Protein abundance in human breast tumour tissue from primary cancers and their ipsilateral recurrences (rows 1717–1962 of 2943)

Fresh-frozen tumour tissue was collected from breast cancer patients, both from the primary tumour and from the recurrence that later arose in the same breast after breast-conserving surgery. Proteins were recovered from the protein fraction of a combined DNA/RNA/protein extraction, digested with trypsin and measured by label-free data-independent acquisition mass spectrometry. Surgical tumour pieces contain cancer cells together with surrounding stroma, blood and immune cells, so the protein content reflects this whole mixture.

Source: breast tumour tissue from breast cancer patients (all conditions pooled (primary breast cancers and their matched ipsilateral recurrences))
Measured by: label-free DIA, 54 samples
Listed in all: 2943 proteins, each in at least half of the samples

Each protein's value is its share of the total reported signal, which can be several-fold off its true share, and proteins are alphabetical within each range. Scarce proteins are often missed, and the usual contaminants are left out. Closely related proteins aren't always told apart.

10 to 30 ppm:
ABAT
ACACA
ACAD8
ACP2
AHNAK2
AIMP2
ALDH5A1
AMDHD2
AMPD3
APOC2
AQR
ARL2
ASL
ATP1B3
ATXN10
BACC1
BCKDK
BDH1
BID
BOLA2
BZW2
C4A
C7
C8A
CAB39
CARS2
CBR3
CBX3
CD276
CD2BP2
CDK1
CHCHD3
CHMP4A
CKAP5
COG4
COG6
COL27A1
COMMD9
COMT
COPS5
CPB2
CPT1A
CSDE1
CSTF3
CTBP2
CTPS1
CTPS2
CTSH
CTSS
CUL2
DHRS1
DNAJA1
DNAJA3
DNAJC27
DPY30
DPYD
DRG2
DUSP3
DYNC1LI2
EIF3G
EIF4E
EIPR1
EML3
EPB41L1
EPHX2
EPN1
ERMP1
F12
F9
FABP7
FAM114A1
FAM98B
FBP2
FLOT2
GATAD2B
GGT5
GLG1
GLYR1
GNA11
GOLGA2
GOLT1B
GPX4
GTPBP4
GYG1
HLA-DPB1
HLA-DRA
HNRNPH2
HPGDS
HS1BP3
HSD17B11
HSPBP1
IGHV3-49
IL16
IL4I1
ILKAP
ILVBL
INF2
INPP4B
INTS3
IPO4
IPO9
IRF2BP2
IRGQ
ITGA6
ITGAM
JPT1
KIF13B
KLKB1
LGMN
LHPP
LIG3
LRPAP1
LRRC40
LYPLA2
MANF
MAPK13
MAPK14
MCM2
MCM5
MCM6
MDN1
MIEN1
MRPL11
MRPL13
MRPL22
MRPL38
MRPL39
MRPL4
MRPS22
MTAP
MTREX
MYCBP
MYEF2
MYG1
NAAA
NADK2
NAPG
NCBP2
NCEH1
NDUFA10
NDUFB8
NDUFS5
NELFA
NFKB1
NFKB2
NIF3L1
NLN
NPLOC4
NPTN
NQO1
NT5C2
NTPCR
NUDT3
NUP214
NUP43
NXF1
OGT
OMD
OPLAH
OXCT1
P4HA2
PAPSS2
PARP14
PCNP
PDS5A
PEF1
PGP
PIN1
PITPNB
PLBD1
PMPCA
PMPCB
PNPT1
POLB
POLR2B
POLR2H
PRKACA
PRKCD
PRKRA
PRPSAP1
PSMD7
PTGFRN
PTPRF
PTRH2
PUS1
RAB1B
RAD21
RAD50
RBBP4
RBM8A
RENBP
RETSAT
RHOA
RMND1
RNASET2
RPRD1B
S100A16
SARS2
SCRN1
SEC24B
SEC63
SEH1L
SELENOH
SEPHS1
SEPTIN6
SERPINB5
SERPINB8
SF3B4
SF3B6
SH3KBP1
SMARCA5
SMS
SNX18
SNX6
SORT1
SPCS3
SRPRB
SSH3
STIM1
SUGT1
SYNPO2
TAB1
TAX1BP3
TBC1D15
TCERG1
TIPRL
TJP1
TNPO3
TP53I3
TRMT112
TRNT1
TTC1
TUBAL3
UBA7
UBFD1
UFM1
UQCR10
USP10
USP9X
VPS16
VPS45
VPS4A
WAS
WASL
WIPF1
ZFR